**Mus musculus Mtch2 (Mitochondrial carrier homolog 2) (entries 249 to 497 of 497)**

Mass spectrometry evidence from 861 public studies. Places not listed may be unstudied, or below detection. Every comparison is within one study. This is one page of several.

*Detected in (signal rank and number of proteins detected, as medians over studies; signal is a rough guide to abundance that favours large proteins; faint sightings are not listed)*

  gonadal white adipose tissue — #710 of 1000 (1 study)
  immortalized macrophages — #1300 of 3400 (2 studies)
  bone marrow monocytes — #1400 of 4100 (1 study)
  MH22a cells — #1800 of 6300 (1 study)
  Pfa1 embryonic fibroblasts — #970 of 1900 (1 study)
  Ba/F3 cells — #1600 of 4900 (3 studies, 1300 to 2000)
  tail tendon — #1100 of 2300 (1 study)
  spleen — #1700 of 6100 (13 studies, middle half 1200 to 2300)
  lineage-negative bone marrow cells — #1400 of 4000 (1 study)
  Th2 cells — #2000 of 7200 (2 studies, 1800 to 2100)
  bone marrow inflammatory monocytes — #1900 of 6700 (1 study)
  Hepa 1-6 cells — #1800 of 6100 (2 studies, 1200 to 2400)
  pancreatic epithelial cells — #1700 of 5400 (1 study)
  colon absorptive progenitor cells — #960 of 1600 (1 study)
  lung neutrophils — #1500 of 4000 (2 studies, 1100 to 1900)
  Th17 cells — #1600 of 4600 (2 studies, 750 to 2500)
  B cells — #2000 of 6800 (2 studies, 690 to 3300)
  colon enterocytes — #950 of 1500 (1 study)
  fetal liver HSPCs — #1500 of 3800 (1 study)
  B16-F10 cells — #2100 of 7400 (1 study)
  lymph node T cells — #2100 of 7000 (1 study)
  spinal cord neural stem cells — #1800 of 5400 (1 study)
  spleen T cells — #1400 of 3300 (1 study)
  hippocampal graft (Homo sapiens with Mus musculus) — #2200 of 7600 (1 study)
  ear dermis — #1100 of 2000 (1 study)
  KPK cells — #1500 of 3700 (1 study)
  retinal progenitor cells — #1700 of 4700 (1 study)
  cortical neurons (Mus musculus with West Nile virus) — #1800 of 4800 (1 study)
  dorsal root ganglion macrophages — #1100 of 1900 (1 study)
  reticulocytes — #1200 of 2000 (1 study)
  muscle satellite cells — #1400 of 2700 (1 study)
  MPC3 cells — #1300 of 2500 (1 study)
  splenic CD4+ T cells — #1100 of 1700 (1 study)
  cortical GFP-negative cells — #1700 of 3900 (2 studies, 1300 to 2000)
  sublingual gland — #1700 of 3900 (1 study)
  lens — #1500 of 3100 (2 studies, 1400 to 1700)
  preCFU-E bone marrow progenitors — #1900 of 4400 (1 study)
  activated splenocytes — #2000 of 5000 (1 study)
  pre-B cells — #1500 of 3000 (2 studies, 1300 to 1800)
  preMegE bone marrow progenitors — #1800 of 4200 (1 study)
  LLC cells — #2100 of 5500 (1 study)
  diaphragm — #2300 of 6100 (1 study)
  podocytes — #2200 of 5500 (2 studies, 830 to 3600)
  Pfa1 cells — #1900 of 4100 (1 study)
  forearm bone — #2400 of 6400 (1 study)
  kidney medullary cells — #2000 of 4200 (1 study)
  liver sinusoidal endothelial cells — #2500 of 6500 (1 study)
  B16 cells — #2300 of 5600 (1 study)
  blastocyst — #2100 of 4400 (3 studies, 1600 to 2300)
  pelvis — #2400 of 6100 (1 study)
  lens fiber cells — #1500 of 2300 (1 study)
  bone marrow neutrophils — #2100 of 4000 (3 studies, 1600 to 2100)
  tendon — #2000 of 3600 (1 study)
  lung fibroblasts — #2800 of 7100 (1 study)
  femur — #2600 of 6200 (1 study)
  muscle-tendon junction — #2000 of 3400 (1 study)
  iKras PDAC cells — #2600 of 5100 (1 study)
  synovial fluid cells — #2000 of 3100 (1 study)
  neocortex — #2800 of 5100 (1 study)
  E0771 cells — #3100 of 6000 (1 study)
  glomeruli — #4000 of 9700 (1 study)
  mast cells — #3400 of 6600 (1 study)
  embryo head — #3700 of 7400 (1 study)
  ML-1 cells — #4400 of 7000 (1 study)

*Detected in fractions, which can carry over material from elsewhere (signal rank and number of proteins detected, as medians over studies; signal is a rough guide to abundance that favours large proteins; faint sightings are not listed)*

  testis, extracellular vesicles — #8 of 500 (1 study)
  brown adipocytes, mitochondria — #89 of 3200 (1 study)
  cerebellum, synaptic membranes — #89 of 3000 (1 study)
  prefrontal cortex, synaptic membranes — #94 of 3100 (1 study)
  hippocampus, synaptic membranes — #110 of 2900 (1 study)
  cortical neuron neurites, neurites — #200 of 4500 (1 study)
  intestinal organoids, mitochondria — #160 of 2700 (1 study)
  heart, integral membranes — #120 of 1100 (1 study)
  striatum, synaptic membranes — #180 of 2700 (2 studies, 110 to 260)
  cortical neuron soma, soma — #280 of 5800 (1 study)
  B16-F10 cells, protein aggregates — #140 of 1400 (1 study)
  heart, membranes — #240 of 3800 (2 studies, 130 to 360)
  C2C12 cells, nucleus — #310 of 5800 (1 study)
  intestine, integral membranes — #180 of 1900 (1 study)
  GT1-7 cells, light organelle pellet — #250 of 3500 (1 study)
  brown adipose tissue, mitochondria — #140 of 1100 (7 studies, 72 to 280)
  spleen, integral membranes — #210 of 2200 (1 study)
  urinary bladder, integral membranes — #190 of 1800 (1 study)
  GT1-7 cells, mitochondria — #270 of 3400 (1 study)
  retina, membranes — #230 of 2600 (2 studies, 150 to 320)
  hippocampus, synaptosomes — #290 of 3900 (6 studies, 210 to 610)
  hippocampus, P2 membrane fraction — #250 of 2900 (1 study)
  heart, decellularized extracellular matrix — #240 of 2600 (1 study)
  brain, membranes — #300 of 3900 (3 studies, 280 to 380)
  brain, mitochondria — #250 of 2400 (3 studies, 70 to 350)
  striatum synaptosomes, synaptosomes — #260 of 2500 (1 study)
  kidney, integral membranes — #220 of 1700 (1 study)
  cerebral cortex, synaptosomes — #420 of 6400 (2 studies, 300 to 530)
  frontal cortex, synaptosomes — #300 of 3000 (1 study)
  cerebellar neurons, axons — #180 of 1100 (1 study)
  striatum, synaptic mitochondria — #180 of 1000 (1 study)
  skeletal muscle, integral membranes — #190 of 1100 (1 study)
  liver, membranes — #340 of 3500 (1 study)
  small intestinal epithelial cells, membranes — #480 of 6400 (1 study)
  liver, mitochondria — #240 of 1500 (8 studies, middle half 200 to 280)
  induced regulatory T cells, cell surface — #300 of 2400 (1 study)
  hippocampus, autophagic vesicles — #270 of 1800 (1 study)
  kidney, mitochondria — #210 of 1100 (2 studies, 160 to 260)
  cerebral cortex, synaptic fraction — #260 of 1700 (1 study)
  embryonic stem cells, nucleus — #530 of 6700 (1 study)
  lung, integral membranes — #300 of 2200 (1 study)
  skeletal muscle, mitochondria — #180 of 800 (2 studies, 160 to 210)
  kidney, extracted fraction — #330 of 2300 (1 study)
  brain, myelin — #280 of 1600 (1 study)
  synaptosomes — #330 of 2300 (2 studies, 300 to 360)
  heart, mitochondria — #230 of 1100 (11 studies, middle half 170 to 270)
  skeletal muscle, soluble fraction — #390 of 3100 (1 study)
  embryonic stem cells, cell surface — #230 of 1000 (1 study)
  liver, nuclear extract — #580 of 6500 (1 study)
  inferior colliculus, synaptosome-enriched P2 fraction — #500 of 4700 (1 study)
  mesothelial cells, membranes — #580 of 6000 (1 study)
  forebrain, integral membranes — #330 of 1900 (1 study)
  hepatic stellate cells, membranes — #490 of 3900 (1 study)
  hippocampus, FACS-sorted mossy fiber synaptosomes — #400 of 2400 (1 study)
  kidney tubular epithelial cells, mitochondria — #300 of 1400 (1 study)
  splenic dendritic cells, intracellular compartment — #310 of 1500 (1 study)
  brain, synaptosomes — #350 of 1800 (1 study)
  striatum, synaptosomes — #730 of 7800 (1 study)
  bone marrow, membranes — #760 of 8500 (1 study)
  liver, cytoplasm — #680 of 6600 (1 study)
  skeletal muscle, insoluble fraction — #360 of 1800 (1 study)
  primary hepatocytes, insoluble fraction — #410 of 2200 (1 study)
  brain and spinal cord, myelin — #590 of 4400 (1 study)
  cortical neurons, axons — #300 of 1100 (1 study)
  spinal cord, insoluble fraction — #560 of 3800 (1 study)
  cerebral cortex, synaptic membranes — #310 of 1100 (1 study)
  neocortex, polysomes — #410 of 2000 (1 study)
  iKras PDAC cells, OOPS organic phase — #530 of 2800 (1 study)
  brain, extracellular vesicles — #630 of 3700 (1 study)
  pancreas, soluble fraction — #700 of 4000 (1 study)
  pachytene/diplotene/diakinesis spermatocytes, chromatin — #510 of 2000 (1 study)
  cerebral cortex, cytosol — #1100 of 8200 (1 study)
  stem cells, chromatin — #780 of 4300 (1 study)
  brain, synaptic vesicles — #700 of 3100 (1 study)
  heart left ventricle, soluble fraction — #780 of 3800 (1 study)
  retina photoreceptor segments, photoreceptor segments — #710 of 3000 (1 study)
  lung, nuclear extract — #1100 of 7400 (1 study)
  neocortex, 80S ribosomes — #650 of 2200 (1 study)
  embryonic fibroblasts, membranes — #850 of 3700 (1 study)
  brain microvessels, microvascular fragments — #1400 of 9100 (1 study)
  tail tendon, soluble fraction — #720 of 2600 (1 study)
  kidney, nuclear extract — #1300 of 7200 (1 study)
  gastrocnemius muscle, soluble fraction — #1000 of 4300 (1 study)
  brain, synaptoneurosomes — #1100 of 4300 (1 study)
  cerebral cortex, synaptoneurosomes — #1700 of 8600 (1 study)
  gonadal white adipocytes, culture medium — #1600 of 6900 (1 study)
  hippocampus, cytosol — #2200 of 7800 (1 study)

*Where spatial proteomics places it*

  mitochondrion — cortical neurons, primary neurons, E14TG2a cells, RAW264.7 cells

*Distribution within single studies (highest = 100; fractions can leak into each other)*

  brown adipose tissue mitochondria 100, liver mitochondria 59, heart mitochondria 55, kidney mitochondria 38
  right ventricle 100, right atrium 91, left atrium 79, left ventricle 31
  mesangial cells 100, podocytes 60, glomerular endothelial cells 45
  kidney 100, lung 27, spleen 19, thymus 7
  blastocyst 100, morula 35, late 1-cell embryo 27, 8-cell embryo 16, down to MII oocytes 12
  BV-2 cells 100, cultured microglia 42, microglia 23
  heart 100, brain 75, liver 61, gonadal adipose tissue 58, down to spleen 19
  dorsal spinal cord 100, dorsal root ganglion 55, sciatic nerve 36, paw skin 27
  fractions of 4T1 cells: blebbisomes 100, motile vesicles 96, 2800 g pellet 69, large extracellular vesicles 14, down to small extracellular vesicles 1

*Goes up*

  aorta segments of adult male Ldlr-/- mice; angiotensin II infusion vs saline: 1.9x (n=48)
  blastocysts from C57BL/6J female x PWK/PhJ male mice, cultured in vitro from 8-cell embryos vs full-grown oocytes of C57BL/6J female mice; blastocyst vs full-grown oocyte: quantified only in Blastocyst (n=2)
  single pre-implantation mouse embryos; mTOR inhibitor (5 days) vs normal E4.5: 1.6x (n=4)
  membrane fraction of bone marrow cells from INR leukemic mice co-cultured with bone marrow endothelial cells; Compound 27 Elovl1 inhibitor (7 days) vs vehicle: 1.8x (n=3)
  brain of C57BL/6J mice; 4 weeks vs 1 week of age: 2.3x (n=9)
  crude mitochondrial fraction from brown adipose tissue of adult mice; cold (6 °C) for 7 days vs thermoneutrality (30 °C): 1.7x (n=3)
  primary CD4+ T cells from mice transduced with an empty vector; CD3/CD28 activation for 48 h vs non-stimulated, empty vector: 1.8x (n=4)
  mouse embryonic fibroblasts and early iPSC colonies during reprogramming with Yamanaka factors; CYLD-deficient vs wild-type, day 3 of reprogramming: 2.3x (n=3)
  mouse embryonic fibroblasts and early iPSC colonies during reprogramming with Yamanaka factors; CYLD-deficient vs wild-type, day 4 of reprogramming: 1.9x (n=3)
  mouse EPP2 pancreatic cancer cells with doxycycline-induced Cas9; Ctu1 knockout vs control, both with 50 nM rapamycin: 1.5x (n=5)
  mouse EPP2 pancreatic cancer cells with doxycycline-induced Cas9; Elp3 knockout vs control, both with 50 nM rapamycin: 1.9x (n=5)
  mini-gut organoids grown from mouse Lgr5+ intestinal stem cells in Matrigel; differentiated enterocyte-like state (Wnt inhibition with IWP-2) vs crypt-like state (Wnt stimulation with CHIR99021): 2.2x (n=3)
  mini-gut organoids grown in Matrigel from mouse Lgr5+ intestinal stem cells; differentiated (Wnt inhibition, IWP-2) vs crypt-like (Wnt stimulation, CHIR99021): 2.2x (n=3)
  kidney of C57BL/6J mice; 4 weeks vs 1 week of age: 2.9x (n=10)
  liver of male C57BL/6 mice; NPLC0393 vs no NPLC0393, both with CCl4: 1.6x (n=3)
  liver tissue of adult male C57BL/6N mice on a high-fat diet; IMT vs vehicle, both on a high-fat diet: 1.6x (n=3)
  ultrapure mitochondria isolated from liver of adult male C57BL/6N mice on a chow diet; IMT vs vehicle, both on a chow diet: 1.5x (n=3)
  ultrapure mitochondria isolated from liver of adult male C57BL/6N mice on a high-fat diet; IMT vs vehicle, both on a high-fat diet: 1.6x (n=3)
  liver of C57BL/6J mice; 4 weeks vs 1 week of age: 1.6x (n=10)
  liver of female Lal-/- (lysosomal acid lipase-deficient) mice; lanifibranor (30 mg/kg, 21 days) vs vehicle: 2x (n=4)
  liver of mice; liver-specific Lonp1 knockout vs wild type: 1.6x (n=3)
  cultured primary mouse mast cells; IgE and IL-33 vs untreated: 1.8x (n=4)
  cultured primary mouse mast cells; IgE, IL-4 and IL-33 vs untreated: 1.7x (n=4)
  mouse embryonic fibroblast (MEF) cells; osmotic stress (sucrose 450 mosm/L, 24 h) vs control medium, both mock transfected: 1.6x (n=5)
  neocortex lysate of CD-1 mice; E15.5 vs E14: 1.5x (n=3)
  mouse NIH-3T3 fibroblasts; valinomycin with oleic acid vs valinomycin alone: 1.8x (n=3)
  primary hepatocytes isolated from liver of adult male C57BL/6NTac mice and 2D-cultured vs liver of adult male C57BL/6NTac mice; 24 h 2D culture of primary hepatocytes vs whole liver: 2.6x (n=8)
  spleen of C57BL/6J mice; 4 weeks vs 1 week of age: 1.6x (n=10)
  subcutaneous white adipose tissue of male C57BL/6J mice; cold (5 °C) vs thermoneutral (30 °C), 3 weeks: 3.5x (n=5)

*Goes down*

  primary B cells from mouse lymph nodes; activated vs naive: 2x (n=3)
  B cells purified from lymph nodes of adult C57BL/6 mice; anti-IgM + anti-CD40 (40 h) vs naive: 1.5x (n=3)
  B cells purified from lymph nodes of adult C57BL/6 mice; anti-IgM + IL-4 (40 h) vs naive: 1.6x (n=3)
  single pre-implantation mouse embryos; CPT1 inhibitor vs none, both under mTOR inhibitor for 5 days: 1.5x (n=4)
  mitochondria isolated from immortalized mouse brown adipocytes differentiated in culture; Mtch2 siRNA knockdown vs control siRNA: 2.4x (n=4)
  EpCAM+ colonic epithelial cells sorted from distal colon of C57BL/6 mice; wild-type C. rodentium-attached cells (6 dpi) vs uninfected: 1.8x (n=3)
  EpCAM+ colonic epithelial cells sorted from distal colon of C57BL/6 mice; CRM12 C. rodentium-attached cells (6 dpi) vs uninfected: 1.6x (n=3)
  in vitro activated cytotoxic T lymphocytes from mouse, maintained in IL-2; Usp30 knockout vs wild type, both restimulated with anti-CD3 for 4.5 h: 2.1x (n=4)
  in vitro activated cytotoxic T lymphocytes from mouse, maintained in IL-2; Usp30 knockout vs wild type, both restimulated with anti-CD3 for 4.5 h plus cycloheximide: 1.8x (n=4)
  mouse embryonic stem cells (E14TG2a) differentiated towards epiblast-like cells; 72 h of epiblast-like cell induction vs untreated: 1.6x (n=4)
  epiblast-like cells differentiated for 48 h from mouse J1 embryonic stem cells vs naive mouse J1 embryonic stem cells cultured in 2i/LIF; epiblast-like cells (48 h differentiation) vs naive embryonic stem cells, both wild type: 1.6x (n=3)
  epididymal visceral white adipose tissue of mice; 4 weeks high-fat diet then 4 weeks chow vs 8 weeks regular chow: 2x (n=5)
  NP-40 soluble fraction of left ventricles of 14-17 week old mice; Rbm20 P635L knock-in vs wild type: 1.5x (n=6)
  NP-40 soluble fraction of left ventricles of 14-17 week old mice; Rbm20 R636Q knock-in vs wild type: 1.6x (n=6)
  intestinal epithelial cells isolated from the colon of mice; wild-type Citrobacter rodentium infection vs uninfected: 1.4x (n=2)
  kidney of adult mice; unilateral ureteral obstruction vs sham operation: 2.8x (n=5)
  liver of mice; CDAHFD vs regular chow: 1.7x (n=6)
  liver of male C57BL/6 mice; CCl4 vs olive oil control: 1.3x (n=3)
  liver of mice; advanced NASH (fibrotic) vs normal: 1.7x (n=8)
  liver of mice; high-fat diet vs normal chow diet: 1.5x (n=8)
  oocytes isolated from mouse ovaries; postnatal day 5 vs day 2: 3.7x (n=6)
  oocytes isolated from mouse ovaries; postnatal day 10 vs day 5: 2.2x (n=6)
  outer nuclear layer of retinas from 2.5-month-old mice; rod-specific Vhl knockout vs control: 2.3x (n=6)
  right ventricle of mice; Pkp2 conditional knockout vs control: 1.5x (n=5)
  right ventricle of adult mice; high-fat diet, L-NAME and chronic hypoxia vs standard chow diet: 1.6x (n=4)
  laser-microdissected type I fibers of soleus and tibialis anterior muscle from mice; homozygous R349P desmin knock-in vs wild type, type I fibers: 1.9x (n=3)
  superior mesenteric artery of 14-week-old mice; smooth muscle-specific LRP1 knockout vs wild type: 3.6x (n=4)
  testes of adult mice; Mov10l1 conditional knockout vs littermate control: 1.9x (n=5)
  visceral white adipose tissue of adult male C57BL/6 mice; high-fat diet vs control diet: 1.7x (n=6)

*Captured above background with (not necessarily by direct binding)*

  streptavidin pull-downs of biotinylated proteins from isolated cortical blood vessels of adult mice with astrocyte-specific AAV expression; astrocyte TurboID endfoot pull-down vs tdTomato control pull-down, both PBS-injected: 4.3x (n=3)
  streptavidin pull-downs of biotinylated proteins from isolated cortical blood vessels of adult mice with astrocyte-specific AAV expression; astrocyte TurboID endfoot pull-down vs tdTomato control pull-down, both LPS-injected: 7x (n=3)
  brain tissue of wild-type and R6/2 Huntington's disease model mice, co-immunoprecipitation; anti-RBM5 mouse antibody pull-down vs no-antibody control, R6/2 model: quantified only in HD RBM5 mouse Ab (n=4)
  streptavidin pull-downs of biotinylated proteins from cultured mouse embryonic cortical neurons; Myc-BirA*-TRIM9 deltaRING pull-down vs Myc-BirA* alone: 2.1x (n=2)
  EU-RNA click-chemistry pull-downs from mouse embryonic stem cells; EU-labelled vs no-EU control, 2 h of NANOG degradation: quantified only in EU 2 h (n=3)
  anti-mAID pull-downs from nuclear extracts of mouse embryonic stem cells with endogenous BRD2-mAID-V5; BRD2 (anti-mAID) pull-down vs IgG control: quantified only in BRD2 pull-down (n=3)
  streptavidin pull-downs of mitochondrial proximity-labeled proteins from dissociated kidney cells of healthy C57BL/6 mice; photocatalyst CAT-S labeling vs no-catalyst control: 2x (n=3)

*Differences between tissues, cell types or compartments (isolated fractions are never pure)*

  Mus musculus 4T1 cells; big EVs vs small EVs: quantified only in big EVs (n=3)
  extracellular vesicles from mouse 4T1 breast cancer cells; MoVes vs small EVs: 160x higher (n=3)
  extracellular vesicles from mouse 4T1 breast cancer cells; MoVes vs large EVs: 6x higher (n=3)
  Mus musculus; cerebellum vs frontal cortex: 1.6x higher (n=8)
  Mus musculus; dorsal spinal cord vs dorsal root ganglia: 1.8x higher (n=6)
  Mus musculus mitochondria; heart vs brown adipose tissue: 1.7x lower (n=5)
  laser-capture microdissected regions of mouse small intestine; crypt region (Paneth cell-enriched) vs villi: 1.8x lower (n=3)
  Mus musculus nuclear extract; kidney vs liver, ZT4: 2.3x lower (n=3)
  Mus musculus nuclear extract; kidney vs liver, ZT7: 1.8x lower (n=3)
  heart tissue of mice; left atrium vs left ventricle: 2x higher (n=3)
  Mus musculus; liver vs brain: 1.3x higher (n=2)
  Mus musculus; lung vs kidney: 4.3x lower (n=3)
  Mus musculus membranes; lung vs liver: 2.7x lower (n=3)
  Mus musculus nuclear extract; lung vs liver, ZT7: 2.3x lower (n=3)
  Mus musculus; mesangial cells vs endothelial cells: 2.1x higher (n=5)
  mouse neural stem cells; nucleus vs whole cell input: 1.9x lower (n=4)
  Mus musculus; outer nuclear layer vs photoreceptor segments, in control mice: 16x lower (n=6)
  Mus musculus; epithelial cell-enriched fraction vs whole jejunum tissue: 1.8x higher (n=9)
  Mus musculus T-cell blasts; exosomes vs parental cell lysate: 92x lower (n=3)
  Mus musculus T-cell blasts; TIS vs parental cell lysate: 20x lower (n=3)
  Mus musculus T-cell blasts; exosomes vs parental cell lysate: 10x lower (n=3)
  Mus musculus; thymus vs spleen: 2.9x lower (n=3)